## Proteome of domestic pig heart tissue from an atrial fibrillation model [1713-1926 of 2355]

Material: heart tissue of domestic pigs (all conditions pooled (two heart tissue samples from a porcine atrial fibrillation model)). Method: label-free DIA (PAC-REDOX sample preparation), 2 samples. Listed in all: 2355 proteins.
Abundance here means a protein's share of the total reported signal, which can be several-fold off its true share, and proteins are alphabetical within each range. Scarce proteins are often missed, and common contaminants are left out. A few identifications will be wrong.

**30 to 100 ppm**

| gene | protein name |
| --- | --- |
| APOA4 | Apolipoprotein A-IV |
| COL12A1 | Collagen alpha-1(XII) chain |
| LIPA | Lipase |
| MTHFD1 | C-1-tetrahydrofolate synthase, cytoplasmic |
| PDXK | Pyridoxal kinase |
| PPA1 | inorganic diphosphatase |
| PRUNE1 | Prune exopolyphosphatase 1 |
| PSPC1 | Paraspeckle component 1 |
| PXDN | Lactoperoxidase |
| SYNRG | Synergin gamma |
| TMT1B | Thiol methyltransferase 1B |
| TMX1 | Thioredoxin-related transmembrane protein 1 |
| WDR77 | Methylosome protein WDR77 |

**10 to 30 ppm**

| gene | protein name |
| --- | --- |
| A0A286ZUL8 | Ig-like domain-containing protein |
| A0A287ADR1 | glutathione transferase |
| A0A5G2R912 |  |
| A0A5G2R996 | KASH domain-containing protein |
| A0A8W4FPR2 |  |
| ABAT | 4-aminobutyrate aminotransferase, mitochondrial |
| ACE | Angiotensin-converting enzyme |
| ACSL3 | long-chain-fatty-acid--CoA ligase |
| ACSL6 | Long-chain-fatty-acid--CoA ligase |
| ALAD | Delta-aminolevulinic acid dehydratase |
| ALDH18A1 | Delta-1-pyrroline-5-carboxylate synthase |
| ALYREF | Aly/REF export factor |
| ANXA8 | Annexin |
| APOE | Apolipoprotein E |
| APOR | Apolipoprotein R |
| ARMT1 | Sugar phosphate phosphatase |
| ARPC1A | Actin-related protein 2/3 complex subunit |
| ARPC1B | Actin-related protein 2/3 complex subunit |
| ASPH | Aspartyl/asparaginyl beta-hydroxylase |
| ATOX1 | Copper transport protein ATOX1 |
| B2M | Beta-2-microglobulin |
| BLMH | Bleomycin hydrolase |
| BOLA2B | BolA-like protein 2 |
| C8G | Complement C8 gamma chain |
| CACYBP | Calcyclin-binding protein |
| CAPG | Macrophage-capping protein |
| CCNY | Cyclin Y |
| CD163 | Scavenger receptor cysteine-rich type 1 protein M130 |
| CHDH | Choline dehydrogenase |
| CLUH | Clustered mitochondria protein homolog |
| CMBL | Carboxymethylenebutenolidase homolog |
| COPB1 | Coatomer subunit beta |
| CORO1C | Coronin |
| CPB2 | Carboxypeptidase B2 |
| CPLX1 | Complexin-1 |
| CRYBG3 | Crystallin beta-gamma domain containing 3 |
| CYFIP2 | Cytoplasmic FMR1-interacting protein |
| CYTH2 | Cytohesin 2 |
| DAZAP1 | DAZ-associated protein 1 |
| DKK3 | Dickkopf-related protein 3 |
| DNAAF5 | Dynein axonemal assembly factor 5 |
| ECHDC2 | Enoyl-CoA hydratase domain containing 2 |
| ECPAS | Proteasome adapter and scaffold protein ECM29 |
| EIF1 | Eukaryotic translation initiation factor 1 |
| EIF2S2 | Eukaryotic translation initiation factor 2 subunit 2 |
| EIF3D | Eukaryotic translation initiation factor 3 subunit D |
| EIF3J | Eukaryotic translation initiation factor 3 subunit J |
| EIF4E | Eukaryotic translation initiation factor 4E |
| EIF4G2 | Eukaryotic translation initiation factor 4 gamma 2 |
| ELP1 | Elongator complex protein 1 |
| EPS15L1 | Epidermal growth factor receptor pathway substrate 15 like 1 |
| ERO1A | ERO1-like protein alpha |
| EWSR1 | EWS RNA binding protein 1 |
| FBLN1 | Fibulin-1 |
| FBXO7 | F-box only protein 7 |
| FETUB | Fetuin B |
| FTL | Ferritin light chain |
| G3BP1 | Ras GTPase-activating protein-binding protein 1 |
| GAPDHS | Glyceraldehyde-3-phosphate dehydrogenase |
| GAPVD1 | GTPase-activating protein and VPS9 domain-containing protein 1 |
| GBP1 | Guanylate binding protein 1, interferon-inducible |
| GFM2 | Ribosome-releasing factor 2, mitochondrial |
| GGT5 | Glutathione hydrolase 5 proenzyme |
| GJA1 | Gap junction alpha-1 protein |
| GNA11 | Guanine nucleotide-binding protein subunit alpha-11 |
| GOLGB1 | Golgin B1 |
| GSDME | Gasdermin E |
| H2AC6 | Histone H2A |
| HCCS | Holocytochrome c-type synthase |
| HDGF | Heparin binding growth factor |
| HEBP2 | Heme-binding protein 2 |
| HSPA12A | Heat shock 70 kDa protein 12A |
| HSPB6 | Heat shock protein beta-6 |
| HYI | Putative hydroxypyruvate isomerase |
| ISCA2 | Iron-sulfur cluster assembly 2 homolog, mitochondrial |
| ITGA1 | Integrin alpha-1 |
| KNG1 | Thiol proteinase inhibitor |
| KTN1 | Kinectin 1 |
| LAMC3 | Laminin subunit gamma-3 |
| LARP1 | La ribonucleoprotein 1, translational regulator |
| LBR | Delta(14)-sterol reductase |
| LEMD2 | LEM domain-containing protein 2 |
| LMCD1 | LIM and cysteine-rich domains protein 1 |
| LNPEP | Leucyl-cystinyl aminopeptidase |
| LOC100513601 | Ig-like domain-containing protein |
| LOC100626015 | Uncharacterized protein |
| LTBP2 | Latent-transforming growth factor beta-binding protein 2 |
| LYRM1 | LYR motif containing 1 |
| MAIP1 | Matrix AAA peptidase interacting protein 1 |
| MAP1A | Microtubule associated protein 1A |
| MAP1S | Microtubule associated protein 1S |
| MAP2K1 | Dual specificity mitogen-activated protein kinase kinase 1 |
| MAP7D1 | MAP7 domain containing 1 |
| MAT2A | S-adenosylmethionine synthase |
| MECP2 | Methyl-CpG-binding protein 2 |
| MFF | Mitochondrial fission factor |
| MLYCD | Malonyl-CoA decarboxylase, mitochondrial |
| MRPL22 | Large ribosomal subunit protein uL22m |
| MRPS30 | 39S ribosomal protein S30, mitochondrial |
| MRPS5 | Small ribosomal subunit protein uS5m |
| MTAP | S-methyl-5'-thioadenosine phosphorylase |
| MTDH | Metadherin |
| MTFR1L | Mitochondrial fission regulator |
| MYL11 | Myosin light chain 11 |
| MYO1D | Unconventional myosin-Id |
| NAPG | Gamma-soluble NSF attachment protein |
| NARS1 | Asparagine--tRNA ligase, cytoplasmic |
| NCAM1 | Neural cell adhesion molecule 1 |
| NCLN | Nicalin |
| NDUFAF3 | NADH dehydrogenase [ubiquinone] 1 alpha subcomplex assembly factor 3 |
| NIT1 | Deaminated glutathione amidase |
| NRP1 | Neuropilin |
| NUDC | Nuclear migration protein nudC |
| NUDT9 | Nudix hydrolase 9 |
| NUP160 | Nucleoporin 160 |
| OBSL1 | Obscurin-like protein 1 |
| OGA | protein O-GlcNAcase |
| OLFML1 | Olfactomedin like 1 |
| OSBPL1A | Oxysterol-binding protein |
| OXA1L | OXA1L mitochondrial inner membrane protein |
| PABPN1 | Polyadenylate-binding protein 2 |
| PAIP1 | Polyadenylate-binding protein-interacting protein 1 |
| PAPLN | Papilin, proteoglycan like sulfated glycoprotein |
| PARS2 | Probable proline--tRNA ligase, mitochondrial |
| PCYT1A | choline-phosphate cytidylyltransferase |
| PDCD10 | Programmed cell death protein 10 |
| PDCL3 | Phosducin-like protein 3 |
| PEA15 | Astrocytic phosphoprotein PEA-15 |
| PECAM1 | Platelet endothelial cell adhesion molecule |
| PGLYRP1 | Peptidoglycan-recognition protein |
| PHKA1 | Phosphorylase b kinase regulatory subunit |
| PLBD1 | Phospholipase B-like |
| PLEKHA2 | Pleckstrin homology domain containing A2 |
| PLIN3 | Perilipin-3 |
| PLPP3 | Phospholipid phosphatase 3 |
| PPCS | Phosphopantothenate--cysteine ligase |
| PPM1F | Protein phosphatase 1F |
| PPP2R5A | Serine/threonine-protein phosphatase 2A 56 kDa regulatory subunit |
| PPT1 | Palmitoyl-protein thioesterase 1 |
| PRKRA | Interferon-inducible double-stranded RNA-dependent protein kinase activator A |
| PROB1 | Proline-rich basic protein 1 |
| PTCD3 | Small ribosomal subunit protein mS39 |
| PTDSS1 | Phosphatidylserine synthase |
| PTK2 | Focal adhesion kinase 1 |
| PURB | Purine rich element binding protein B |
| RAB12 | Ras-related protein Rab-12 |
| RAB8A | small monomeric GTPase |
| RANBP2 | E3 SUMO-protein ligase RanBP2 |
| RBM39 | RNA-binding protein 39 |
| RBM4 | RNA binding motif protein 4 |
| RCN2 | Reticulocalbin-2 |
| REXO2 | Oligoribonuclease, mitochondrial |
| RO60 | RNA-binding protein RO60 |
| RPIA | Ribose-5-phosphate isomerase |
| RRAGC | Ras-related GTP-binding protein |
| SACM1L | Phosphatidylinositol-3-phosphatase SAC1 |
| SCAMP3 | Secretory carrier-associated membrane protein |
| SEC23IP | SEC23-interacting protein |
| SEC24C | SEC24 homolog C, COPII coat complex component |
| SEPTIN10 | Septin |
| SEPTIN8 | Septin |
| SERBP1 | SERPINE1 mRNA binding protein 1 |
| SF3B3 | Splicing factor 3b subunit 3 |
| SFXN3 | Sidoreflexin |
| SGPL1 | Sphingosine-1-phosphate lyase 1 |
| SGSM2 | L-serine ammonia-lyase |
| SH3GLB1 | Endophilin-B1 |
| SHMT2 | Serine hydroxymethyltransferase |
| SLC44A2 | Choline transporter-like protein 2 |
| SMAD2 | Mothers against decapentaplegic homolog |
| SNX1 | Sorting nexin-1 |
| SNX2 | Sorting nexin-2 |
| SPATA20 | Spermatogenesis-associated protein 20 |
| SRM | Spermidine synthase |
| SRP72 | Signal recognition particle subunit SRP72 |
| STAT3 | Signal transducer and activator of transcription 3 |
| STT3B | Dolichyl-diphosphooligosaccharide--protein glycosyltransferase subunit STT3B |
| STXBP3 | Syntaxin binding protein 3 |
| SYNGR2 | Synaptogyrin |
| SYNJ2BP | Synaptojanin 2 binding protein |
| TFRC | Transferrin receptor protein 1 |
| TM9SF3 | Transmembrane 9 superfamily member |
| TMEM143 | Transmembrane protein 143 |
| TMEM38A | Trimeric intracellular cation channel type A |
| TMOD3 | Tropomodulin 3 |
| TNNI3K | Serine/threonine-protein kinase TNNI3K |
| TNS2 | Tensin 2 |
| TOMM40 | Translocase of outer mitochondrial membrane 40 |
| TSTD1 | Thiosulfate sulfurtransferase like domain containing 1 |
| TSTD3 | Sulfurtransferase |
| TTC38 | Tetratricopeptide repeat protein 38 |
| TTLL12 | Tubulin tyrosine ligase like 12 |
| TXLNB | Taxilin beta |
| U2AF1 | U2 small nuclear RNA auxiliary factor 1 |
| UBA3 | NEDD8-activating enzyme E1 catalytic subunit |
| UBXN1 | UBX domain protein 1 |
| UQCC1 | Ubiquinol-cytochrome c reductase complex assembly factor 1 |
| UQCC5 | Ubiquinol-cytochrome c reductase complex assembly factor 5 |
| USP28 | Ubiquitin carboxyl-terminal hydrolase 28 |
| YARS2 | Tyrosine--tRNA ligase |
| ZMPSTE24 | CAAX prenyl protease |